# GSY1 (Glycogen [starch] synthase isoform 1), Saccharomyces cerevisiae

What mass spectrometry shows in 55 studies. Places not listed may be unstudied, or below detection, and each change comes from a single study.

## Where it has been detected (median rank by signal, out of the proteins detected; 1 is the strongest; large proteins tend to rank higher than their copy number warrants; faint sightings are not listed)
- meiotic cells — #470 of 2600 (1 study)
- colonies — #1100 of 2500 (1 study)
- cultured cells — #1500 of 3500 (44 studies, middle half 1000 to 2000)

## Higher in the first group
- Saccharomyces cerevisiae bioethanol strain Ethanol Red grown in anaerobic glucose-limited chemostats | 12 °C vs 30 °C | 6.3x (n=3)
- Saccharomyces cerevisiae BY4741 cells | 2 h glycerol at 37°C vs glucose, wild type | 2.3x (n=4)
- Saccharomyces cerevisiae cells | ethanol vs glucose as carbon source, wild type | 16x (n=4)

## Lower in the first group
- Saccharomyces cerevisiae chemostat cultures at dilution rate 0.2 per hour | nitrogen limitation (C/N 50) vs carbon limitation | 1.7x (n=2)
- Saccharomyces cerevisiae chemostat cultures at dilution rate 0.2 per hour | nitrogen limitation (C/N 115) vs carbon limitation | 2.1x (n=2)
- Saccharomyces cerevisiae cells | Hsf1 depletion with Msn2/Msn4 deletion vs wild type, at 37 °C for 60 min | quantified only in WT pellet 37C (n=3)
- Saccharomyces cerevisiae anchor-away strain cells | Hsf1 depletion with Msn2/Msn4 deletion vs control strain, at 42 °C for 30 min | quantified only in Control 42C (n=3)
- Saccharomyces cerevisiae cells | 2 h recovery vs YPE growth, wild type | 1.8x (n=3)
- Saccharomyces cerevisiae BY4741 rrp6 deletion cells vs Saccharomyces cerevisiae BY4741 wild-type cells | rrp6 deletion vs wild type, both naive | 1.8x (n=4)
- Saccharomyces cerevisiae cells grown on synthetic minimal glucose medium for 24 h | PMR1 deletion vs wild type | 1.3x (n=3)

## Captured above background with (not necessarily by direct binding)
- cobalt-affinity pull-downs from UV-irradiated Saccharomyces cerevisiae W303 cells | His-Hsc82 pull-down vs untagged strain pull-down | 2.2x (n=3)

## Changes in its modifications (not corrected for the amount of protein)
- S651 phosphorylation (P23337): Saccharomyces cerevisiae cells grown in SD medium | PKA inhibitor vs untreated, in exponential growth | 2x higher (n=3)
- S651 phosphorylation (P23337): Saccharomyces cerevisiae wild-type cells grown in synthetic dextrose complete medium | nitrogen starvation vs exponential growth, wild type | 1.7x lower (n=6)
- S651 phosphorylation (P23337): Saccharomyces cerevisiae BY4741 cells | starvation vs exponential growth | 2.2x higher (n=2)
- S655 phosphorylation (P23337): Saccharomyces cerevisiae cells grown in synthetic dextrose complete medium | rim15 deletion vs wild type, both treated with rapamycin for 1 h | 4.9x lower (n=3)
- S655 phosphorylation (P23337): Saccharomyces cerevisiae cells grown in synthetic dextrose complete medium | rapamycin for 1 h vs untreated, in npr1 deletion cells | 3.6x higher (n=3)
- S655 phosphorylation (P23337): Saccharomyces cerevisiae cells grown in SD medium | PKA inhibitor vs untreated, in exponential growth | 2.1x higher (n=3)
- S655 phosphorylation (P23337): Saccharomyces cerevisiae cells grown in SD medium | 8 days of starvation vs exponential growth, both untreated | 2.4x lower (n=3)
- S655 phosphorylation (P23337): Saccharomyces cerevisiae wild-type cells grown in synthetic dextrose complete medium | nitrogen starvation vs exponential growth, wild type | 1.8x higher (n=6)